## Anti-THSD7A antibody-induced membranous nephropathy versus control IgG in mouse glomeruli

Wild-type mice were injected with rabbit antibodies against THSD7A, a podocyte protein that is an autoantigen in human membranous nephropathy. This induces an experimental form of the disease, in which antibodies bind beneath the podocytes and damage the filtration barrier. Complement is usually thought to drive this damage, but in this study the loss of slit-diaphragm proteins and the activation of proteolysis also occurred in complement C3-deficient mice, pointing to complement-independent injury. Glomeruli from these mice were compared with glomeruli from mice given control IgG.

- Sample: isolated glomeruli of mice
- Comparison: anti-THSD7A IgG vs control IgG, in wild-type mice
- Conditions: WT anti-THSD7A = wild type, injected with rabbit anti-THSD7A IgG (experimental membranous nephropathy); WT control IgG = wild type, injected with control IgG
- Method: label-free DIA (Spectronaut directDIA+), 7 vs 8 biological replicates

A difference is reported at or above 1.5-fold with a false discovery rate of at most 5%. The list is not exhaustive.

Of 8793 proteins tested, 94 were higher and 89 lower in “WT anti-THSD7A” than in “WT control IgG”.

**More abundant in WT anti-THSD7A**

| gene | protein | fold change |
| --- | --- | --- |
| Wdhd1 | WD repeat and HMG-box DNA-binding protein 1 | 7.3× |
| Cdk1 | Cyclin-dependent kinase 1 | 5.4× |
| C1qa | Complement C1q subcomponent subunit A | 5× |
| Anln | Anillin | 4.7× |
| C1qb | Complement C1q subcomponent subunit B | 4.6× |
| Prc1 | Protein regulator of cytokinesis 1 | 4.3× |
| C1qc | Complement C1q subcomponent subunit C | 4.1× |
| C9 | Complement component C9 | 3.7× |
| Mcm7 | DNA replication licensing factor MCM7 | 3.7× |
| Mcm3 | DNA replication licensing factor MCM3 | 3.5× |
| Mcm5 | DNA replication licensing factor MCM5 | 3.5× |
| Mki67 | Proliferation marker protein Ki-67 | 3.5× |
| Mcm6 | DNA replication licensing factor MCM6 | 3.4× |
| Mcm2 | DNA replication licensing factor MCM2 | 3.4× |
| Mcm4 | DNA replication licensing factor MCM4 | 3.3× |
| Plod2 | Procollagen-lysine,2-oxoglutarate 5-dioxygenase 2 | 3.1× |
| C6 | Complement component C6 | 3.1× |
| C7 | Complement component C7 | 2.9× |
| C1ra | Complement C1r-A subcomponent | 2.7× |
| Chaf1a | Chromatin assembly factor 1 subunit A | 2.6× |
| Slc38a2 | Sodium-coupled neutral amino acid symporter 2 | 2.6× |
| C5 | Complement C5 | 2.6× |
| Igkc | Immunoglobulin kappa constant | 2.5× |
| P01756 | Ig heavy chain V region MOPC 104E | 2.5× |
| Ncapg2 | Condensin-2 complex subunit G2 | 2.5× |
| Igkv12-41 | Immunoglobulin kappa chain variable 12-41 | 2.4× |
| Cntf | Ciliary neurotrophic factor | 2.3× |
| Ighv1-15 | Immunoglobulin heavy variable 1-15 | 2.3× |
| Ldlr | Low-density lipoprotein receptor | 2.3× |
| Ednrb | Endothelin receptor type B | 2.3× |
| Pbk | Lymphokine-activated killer T-cell-originated protein kinase | 2.3× |
| Tagln | Transgelin | 2.3× |
| Slc25a28 | Mitoferrin-2 | 2.3× |
| Cldn1 | Claudin-1 | 2.2× |
| Fosl2 | Fos-related antigen 2 | 2.1× |
| Acp3 | Prostatic acid phosphatase | 2.1× |
| Cbx2 | Chromobox protein homolog 2 | 2.1× |
| Top2a | DNA topoisomerase 2-alpha | 2× |
| Lig1 | DNA ligase 1 | 2× |
| Gprc5a | Retinoic acid-induced protein 3 | 1.9× |
| Tacstd2 | Tumor-associated calcium signal transducer 2 | 1.9× |
| Psat1 | Phosphoserine aminotransferase | 1.9× |
| Ighg2b | Immunoglobulin heavy constant gamma 2B | 1.9× |
| Smc4 | Structural maintenance of chromosomes protein 4 | 1.9× |
| Tpbg | Trophoblast glycoprotein | 1.9× |
| Sparc | SPARC | 1.8× |
| Loxl2 | Lysyl oxidase homolog 2 | 1.8× |
| Thsd7a | Thrombospondin type-1 domain-containing protein 7A | 1.8× |
| F3 | Tissue factor | 1.8× |
| Smc2 | Structural maintenance of chromosomes protein 2 | 1.8× |
| Cdk3 | Cyclin-dependent kinase 3 | 1.8× |
| C1s1 | Complement C1s-1 subcomponent | 1.7× |
| Ca12 | Carbonic anhydrase 12 | 1.7× |
| Oit3 | Oncoprotein-induced transcript 3 protein | 1.7× |
| Cfhr2 | Complement factor H-related 2 | 1.7× |
| Kirrel2 | Kin of IRRE-like protein 2 | 1.7× |
| Pdk4 | [Pyruvate dehydrogenase (acetyl-transferring)] kinase isozyme 4, mitochondrial | 1.7× |
| Slc2a4 | Solute carrier family 2, facilitated glucose transporter member 4 | 1.7× |
| C8b | Complement component C8 beta chain | 1.7× |
| C4b | Complement C4-B | 1.7× |
| Twsg1 | Twisted gastrulation protein homolog 1 | 1.7× |
| Polr1g | DNA-directed RNA polymerase I subunit RPA34 | 1.7× |
| Serpine1 | Plasminogen activator inhibitor 1 | 1.7× |
| Ctps1 | CTP synthase 1 | 1.6× |
| Mrps18a | Large ribosomal subunit protein mL66 | 1.6× |
| P01654 | Ig kappa chain V-III region PC 2880/PC 1229 | 1.6× |
| Cd44 | CD44 antigen | 1.6× |
| Ezh2 | Histone-lysine N-methyltransferase EZH2 | 1.6× |
| Dlk1 | Protein delta homolog 1 | 1.6× |
| Ttr | Transthyretin | 1.6× |
| Cdkn1c | Cyclin-dependent kinase inhibitor 1C | 1.6× |
| P3h2 | Prolyl 3-hydroxylase 2 | 1.6× |
| Kpna2 | Importin subunit alpha-1 | 1.6× |
| Pcna | Proliferating cell nuclear antigen | 1.6× |
| Adgrl4 | Adhesion G protein-coupled receptor L4 | 1.6× |
| Slc1a5 | Neutral amino acid transporter B(0) | 1.6× |
| Pde4d | 3',5'-cyclic-AMP phosphodiesterase 4D | 1.6× |
| Phgdh | D-3-phosphoglycerate dehydrogenase | 1.6× |
| Adam15 | Disintegrin and metalloproteinase domain-containing protein 15 | 1.6× |
| Igfbp7 | Insulin-like growth factor-binding protein 7 | 1.6× |
| C3 | Complement C3 | 1.6× |
| Il2rg | Cytokine receptor common subunit gamma | 1.5× |
| P4ha2 | Prolyl 4-hydroxylase subunit alpha-2 | 1.5× |
| Lrrc32 | Transforming growth factor beta activator LRRC32 | 1.5× |
| S100a6 | Protein S100-A6 | 1.5× |
| Hmgcs2 | Hydroxymethylglutaryl-CoA synthase, mitochondrial | 1.5× |
| Peg3 | Paternally-expressed gene 3 protein | 1.5× |
| Igkv8-28 | Immunoglobulin kappa variable 8-28 | 1.5× |
| Thbd | Thrombomodulin | 1.5× |
| Sgms1 | Phosphatidylcholine:ceramide cholinephosphotransferase 1 | 1.5× |
| Tnrc18 | Trinucleotide repeat-containing gene 18 protein | 1.5× |
| Tubb6 | Tubulin beta-6 chain | 1.5× |
| Ext1 | Exostosin-1 | 1.5× |
| Crot | Peroxisomal carnitine O-octanoyltransferase | 1.5× |

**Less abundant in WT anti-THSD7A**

| symbol | protein | fold change |
| --- | --- | --- |
| Lypd1 | Ly6/PLAUR domain-containing protein 1 | 3.2× |
| Lrrc58 | Leucine-rich repeat-containing protein 58 | 3× |
| Aifm3 | Apoptosis-inducing factor 3 | 2.8× |
| H60b | Histocompatibility antigen 60b | 2.6× |
| Lipc | Hepatic triacylglycerol lipase | 2.5× |
| Efnb1 | Ephrin-B1 | 2.4× |
| Smo | Protein smoothened | 2.4× |
| Cntfr | Ciliary neurotrophic factor receptor subunit alpha | 2.4× |
| Magi2 | Membrane-associated guanylate kinase, WW and PDZ domain-containing protein 2 | 2.3× |
| Angptl3 | Angiopoietin-related protein 3 | 2.3× |
| Tmem150c | Transmembrane protein 150C | 2.3× |
| Rhbdl3 | Rhomboid-related protein 3 | 2.3× |
| Cd55 | Complement decay-accelerating factor, GPI-anchored | 2.2× |
| Angel1 | Protein angel homolog 1 | 2.1× |
| Pals1 | Protein PALS1 | 2.1× |
| Tmem178a | Transmembrane protein 178A | 2.1× |
| Sdk2 | Protein sidekick-2 | 2.1× |
| Gna12 | Guanine nucleotide-binding protein subunit alpha-12 | 2× |
| Ddn | Dendrin | 2× |
| Ctnnal1 | Alpha-catulin | 2× |
| Kirrel1 | Kin of IRRE-like protein 1 | 2× |
| Nphs1 | Nephrin | 2× |
| Srgap1 | SLIT-ROBO Rho GTPase-activating protein 1 | 2× |
| Tyro3 | Tyrosine-protein kinase receptor TYRO3 | 2× |
| Crb2 | Protein crumbs homolog 2 | 2× |
| Celsr2 | Cadherin EGF LAG seven-pass G-type receptor 2 | 2× |
| Steap3 | Metalloreductase STEAP3 | 2× |
| Sgip1 | SH3-containing GRB2-like protein 3-interacting protein 1 | 1.9× |
| Ptprd | Receptor-type tyrosine-protein phosphatase delta | 1.9× |
| Ccdc85c | Coiled-coil domain-containing protein 85C | 1.9× |
| Cenpa | Histone H3-like centromeric protein A | 1.9× |
| Spns2 | Sphingosine-1-phosphate transporter SPNS2 | 1.9× |
| Iqgap2 | Ras GTPase-activating-like protein IQGAP2 | 1.9× |
| Neo1 | Neogenin | 1.8× |
| Pkp2 | Plakophilin-2 | 1.8× |
| Prkcz | Protein kinase C zeta type | 1.8× |
| Ncam1 | Neural cell adhesion molecule 1 | 1.8× |
| Plcd3 | 1-phosphatidylinositol 4,5-bisphosphate phosphodiesterase delta-3 | 1.8× |
| Rhpn1 | Rhophilin-1 | 1.8× |
| Alkbh6 | Probable RNA/DNA demethylase ALKBH6 | 1.8× |
| Kank1 | KN motif and ankyrin repeat domains 1 | 1.8× |
| Tmem26 | Transmembrane protein 26 | 1.8× |
| Tbc1d14 | TBC1 domain family member 14 | 1.7× |
| Lhfpl2 | LHFPL tetraspan subfamily member 2 protein | 1.7× |
| Clic3 | Chloride intracellular channel protein 3 | 1.7× |
| Nphs2 | Podocin | 1.7× |
| Xdh | Xanthine dehydrogenase/oxidase | 1.7× |
| Dynll2 | Dynein light chain 2, cytoplasmic | 1.7× |
| Ntng2 | Netrin-G2 | 1.7× |
| Cc2d2a | Coiled-coil and C2 domain-containing protein 2A | 1.7× |
| Hip1r | Huntingtin-interacting protein 1-related protein | 1.7× |
| Prkci | Protein kinase C iota type | 1.7× |
| Npr1 | Atrial natriuretic peptide receptor 1 | 1.7× |
| Ggt5 | Glutathione hydrolase 5 proenzyme | 1.7× |
| Cd59a | CD59A glycoprotein | 1.7× |
| Dtna | Dystrobrevin alpha | 1.7× |
| Pard3b | Partitioning defective 3 homolog B | 1.7× |
| Clec2d | C-type lectin domain family 2 member D | 1.6× |
| Q8K207 | Uncharacterized protein C1orf21 homolog | 1.6× |
| Arhgap24 | Rho GTPase-activating protein 24 | 1.6× |
| Patj | InaD-like protein | 1.6× |
| Abca5 | Cholesterol transporter ABCA5 | 1.6× |
| Lrrc1 | Leucine-rich repeat-containing protein 1 | 1.6× |
| Pard6b | Partitioning defective 6 homolog beta | 1.6× |
| Prr15 | Proline-rich protein 15 | 1.6× |
| Kansl2 | KAT8 regulatory NSL complex subunit 2 | 1.6× |
| Malt1 | Mucosa-associated lymphoid tissue lymphoma translocation protein 1 homolog | 1.6× |
| Sntb2 | Beta-2-syntrophin | 1.6× |
| Optn | Optineurin | 1.6× |
| Dlg3 | Disks large homolog 3 | 1.6× |
| Tspan15 | Tetraspanin-15 | 1.5× |
| Ephb1 | Ephrin type-B receptor 1 | 1.5× |
| Tnfrsf14 | Tumor necrosis factor receptor superfamily member 14 | 1.5× |
| Igsf8 | Immunoglobulin superfamily member 8 | 1.5× |
| Llgl2 | LLGL scribble cell polarity complex component 2 | 1.5× |
| Inpp4a | Inositol polyphosphate-4-phosphatase type I A | 1.5× |
| Ccl25 | C-C motif chemokine 25 | 1.5× |
| Ctdspl | CTD small phosphatase-like protein | 1.5× |
| Samsn1 | SAM domain-containing protein SAMSN-1 | 1.5× |
| Fnbp1l | Formin-binding protein 1-like | 1.5× |
| Robo2 | Roundabout homolog 2 | 1.5× |
| Dync1i1 | Cytoplasmic dynein 1 intermediate chain 1 | 1.5× |
| Epb41l5 | Band 4.1-like protein 5 | 1.5× |
| Clic5 | Chloride intracellular channel protein 5 | 1.5× |
| Slc37a2 | Glucose-6-phosphate exchanger SLC37A2 | 1.5× |
| Bcl10 | B-cell lymphoma/leukemia 10 | 1.5× |
| Arf6 | ADP-ribosylation factor 6 | 1.5× |
| Abca9 | ATP-binding cassette sub-family A member 9 | 1.5× |
| Pak1 | Serine/threonine-protein kinase PAK 1 | 1.5× |

Immunoglobulin chains and classical and terminal complement components (C1q, C1r, C6, C7, C9) rise, reflecting immune-complex deposits. Proliferation proteins (MCM2–7, Ki-67, Cdk1, anillin) also increase. Many slit-diaphragm and podocyte polarity proteins fall, including nephrin, Kirrel1 (Neph1), Crb2, Pals1, Magi2 and dendrin, in line with podocyte injury, although Kirrel2 rises.